Mus musculus Parp16 Protein mono-ADP-ribosyltransferase PARP16

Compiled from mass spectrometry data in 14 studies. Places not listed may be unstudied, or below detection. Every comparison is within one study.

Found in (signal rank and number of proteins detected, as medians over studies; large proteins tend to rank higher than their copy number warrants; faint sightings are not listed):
- pancreas  #3600 of 7400 (2 studies, 3400 to 3700)
- Th17 cells  #3600 of 6000 (1 study)
- hepatocytes  #4200 of 7700 (2 studies, 3500 to 4900)
- liver  #4200 of 6600 (4 studies, 2200 to 5800)

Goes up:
- FOXK1 overexpression vs empty vector, non-stimulated — primary CD4+ T cells from mice transduced with a Foxk1 vector vs primary CD4+ T cells from mice transduced with an empty vector — 1.6-fold (n=4)
- LPS (24 h) vs untreated, in wild type cells — immortalized adult-derived mouse microglial (IMG) cells — 1.5-fold (n=3)
- LPS (24 h) vs untreated, in Kdm5b knockout cells — immortalized adult-derived mouse microglial (IMG) cells — 1.7-fold (n=3)
- hepatocyte-specific Atg7 knockout vs control — cytoplasmic fraction of livers from 3-month-old C57BL/6 mice — 4.3-fold
- hypoxia vs normoxia, wild type — murine T cells — 1.7-fold (n=4)

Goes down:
- Compound 27 Elovl1 inhibitor (7 days) vs vehicle — membrane fraction of bone marrow cells from INR leukemic mice co-cultured with bone marrow endothelial cells — 1.6-fold (n=3)
- Ctu1 knockout vs control, both with 50 nM rapamycin — mouse EPP2 pancreatic cancer cells with doxycycline-induced Cas9 — 2.4-fold (n=5)
- Elp3 knockout vs control, both with 50 nM rapamycin — mouse EPP2 pancreatic cancer cells with doxycycline-induced Cas9 — 1.9-fold (n=5)
- 50 nM rapamycin (40 h) vs DMSO in Ctu1 knockout cells — mouse EPP2 pancreatic cancer cells with doxycycline-induced Cas9 — 2.4-fold (n=5)